== Caenorhabditis elegans asp-5 – Peptidase A1 domain-containing protein ==

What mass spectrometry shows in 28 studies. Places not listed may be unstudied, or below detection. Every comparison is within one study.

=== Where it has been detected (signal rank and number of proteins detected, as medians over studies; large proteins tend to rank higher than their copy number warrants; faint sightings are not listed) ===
- intestine [rank 220 of 2100 (1 study)]
- larva [rank 280 of 3300 (1 study)]
- whole body [rank 380 of 1800 (7 studies, 200 to 820)]
- whole worm [rank 360 of 1400 (1 study)]
- L4 larva [rank 420 of 1700 (1 study)]
- whole animal [rank 730 of 4700 (4 studies, 470 to 960)]
- adult worm [rank 540 of 2100 (1 study)]
- young adult [rank 850 of 4900 (3 studies, 440 to 1300)]
- whole organism [rank 920 of 4100 (6 studies, 360 to 1700)]
- gonad [rank 920 of 2500 (1 study)]
- dauer larva [rank 1700 of 3100 (1 study)]

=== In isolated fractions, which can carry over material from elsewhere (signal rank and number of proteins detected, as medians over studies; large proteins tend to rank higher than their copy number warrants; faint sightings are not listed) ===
- larva, soluble fraction [rank 140 of 790 (1 study)]
- whole-animal lysate, soluble fraction [rank 650 of 4000 (1 study)]

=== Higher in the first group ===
- whole daf-2(e1370) mutant Caenorhabditis elegans larvae | L3 larvae (exiting dauer) vs dauer larvae | 39x (n=3)
- insoluble protein aggregates from Caenorhabditis elegans | day 6 vs day 0, wild type | 2.1x (n=3)
- whole adult C. elegans worms | day 5 vs day 1 of adulthood, wild type | 1.7x (n=4)
- whole adult C. elegans worms | daf-2(e1370) vs wild type, both at day 15 of adulthood | 3.3x (n=4)
- young adult Caenorhabditis elegans worms | vhl-1(ok161) mutant vs wild type | 3x (n=3)

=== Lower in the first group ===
- single whole adult Caenorhabditis elegans worms | adult day 10 vs adult day 1 | 2.8x (n=10)
- single whole adult Caenorhabditis elegans worms | adult day 10 vs adult day 5 | 3.7x (n=10)
- polysome fraction of Caenorhabditis elegans | GCN1 mutant vs wild type, young | 1.8x (n=3)
- whole Caenorhabditis elegans worms | ufd-3 mutant vs wild type | 1.5x (n=3)
- whole adult C. elegans worms | day 15 vs day 1 of adulthood, wild type | 2.1x (n=4)
- whole adult Caenorhabditis elegans worms fed E. coli HT115 | adult day 12 vs adult day 2, both control RNAi | 4.4x (n=5)
- whole 4-day-old adult Caenorhabditis elegans EG1285 unc-47p::GFP GABAergic reporter worms | 200 µg/mL silica nanoparticles vs water mock control | 4.5x (n=6)
- 1-day-old adult Caenorhabditis elegans sek-1 mutant worms | cisplatin (300 ug/ml, 6 h) vs untreated, in sek-1 mutants | 1.9x (n=4)

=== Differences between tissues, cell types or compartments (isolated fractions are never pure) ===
- Caenorhabditis elegans | gonad vs intestine, single-worm tissue | 9.3x lower (n=6)
- Caenorhabditis elegans | gonad vs intestine, tissue pooled from five worms | 9.7x lower (n=4)
- Caenorhabditis elegans | gonad vs intestine | 14x lower (n=3)